# Homo sapiens PLD5 (Inactive phospholipase D5) [Q8N7P1]

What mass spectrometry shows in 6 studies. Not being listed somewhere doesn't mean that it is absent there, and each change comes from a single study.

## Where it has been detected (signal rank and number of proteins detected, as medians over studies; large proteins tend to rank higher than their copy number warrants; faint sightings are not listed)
* retinal pigment epithelium: #1800 of 7100 (1 study)
* iPSC-derived retinal pigment epithelium: #3600 of 7600 (1 study)
* Huh7 cells: #3800 of 7400 (1 study)

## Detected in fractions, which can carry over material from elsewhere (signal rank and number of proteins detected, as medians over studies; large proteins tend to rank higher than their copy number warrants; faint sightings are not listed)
* retinal pigment epithelium, mitochondria-enriched fraction: #900 of 4100 (1 study)

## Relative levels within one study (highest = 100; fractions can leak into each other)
* KARPAS-45 cells 100, A3 cells 12, TALL-104 cells 9, MHH-CALL-2 cells 8, down to TMD5 cells 4

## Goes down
* human induced pluripotent stem cell-derived retinal pigment epithelium monolayers; 12 h after enzymatic dissociation vs undissociated monolayer: 2.3-fold (n=3)
* human induced pluripotent stem cell-derived retinal pigment epithelium monolayers; 48 h after enzymatic dissociation vs undissociated monolayer: 4.1-fold (n=3)

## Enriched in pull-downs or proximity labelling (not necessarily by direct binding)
* anti-HA pull-downs from human A549 cells constitutively expressing HA-tagged proteins; HA-calnexin pull-down vs HA tag alone, mock-infected: quantified only in CNX mock (n=4)